## Caecal contents of conventional mice 45 min after a 15 min restraint stress versus unstressed mice

Adult male conventionally raised C57BL/6J mice were restrained for 15 minutes in a ventilated tube. They were then returned to their home cage for 45 minutes before being killed, and their caecal contents were compared with those of unstressed controls. The controls were handled and transported the same way. Acute restraint triggers the hypothalamic-pituitary-adrenal stress response, which can change gut motility, secretion and the luminal environment of the gut microbiota.

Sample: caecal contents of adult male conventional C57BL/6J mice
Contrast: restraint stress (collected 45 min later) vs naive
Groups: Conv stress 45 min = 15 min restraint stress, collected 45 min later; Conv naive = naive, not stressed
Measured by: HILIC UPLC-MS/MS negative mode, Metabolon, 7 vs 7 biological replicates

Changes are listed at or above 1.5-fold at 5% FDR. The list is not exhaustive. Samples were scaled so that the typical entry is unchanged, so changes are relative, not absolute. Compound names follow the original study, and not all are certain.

Of 102 compounds compared, 10 were higher and 13 lower in “Conv stress 45 min” than in “Conv naive”.

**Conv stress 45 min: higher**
Pyruvic acid; 2.9×, 7/7 agree, q=0.005
myo-Inositol; 2.4×, 7/7 agree, q=0.002
Propionylglycine; 2.4×, 7/7 agree, q=0.005
N2,N6-Diacetyllysine; 2.4×, 6/7 agree, q=0.02
2-Oxoglutaric acid; 2.3×, 7/7 agree, q=0.007
3-Methyl-2-oxobutanoic acid; 1.9×, 7/7 agree, q=0.003
Ribonic acid; 1.8×, 7/7 agree, q=0.04
N6-Acetyllysine; 1.7×, 7/7 agree, q=0.007
Ribose; 1.7×, 7/7 agree, q=0.001
2,3-Dihydroxybutyric acid; 1.6×, 7/7 agree, q=0.03

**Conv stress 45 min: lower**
Maltose; 3.9×, 7/7 agree, q=0.001
Pentonic acid (tentative); 3.3×, 4/4 agree, q=0.005
Maltotriose; 3.1×, 7/7 agree, q=0.002
Arabinose; 2.3×, 7/7 agree, q=0.003
2,6-Dihydroxybenzoic acid; 2.3×, 7/7 agree, q=0.007
chiro-Inositol; 2.1×, 5/5 agree, q=0.008
2-Hydroxyheptanoic acid (tentative); 2.1×, 3/3 agree, q=0.03
Xylose; 2.1×, 7/7 agree, q=0.001
Glucose; 1.9×, 7/7 agree, q=0.006
Ribulose or Xylulose; 1.8×, 7/7 agree, q=0.003
Threonic acid; 1.7×, 7/7 agree, q=0.005
Ribulonic acid or Xylulonic acid or Lyxonic acid (tentative); 1.5×, 7/7 agree, q=0.007
Mannose; 1.5×, 7/7 agree, q=0.05

Several simple and dietary sugars are lower: maltose, maltotriose, glucose, arabinose, xylose and mannose, although ribose is higher. Higher compounds include pyruvate, 2-oxoglutarate and acetylated lysines. Because caecal contents are largely food residue and microbial products, the pattern fits faster sugar consumption or altered transit, but it does not identify which of the two is responsible.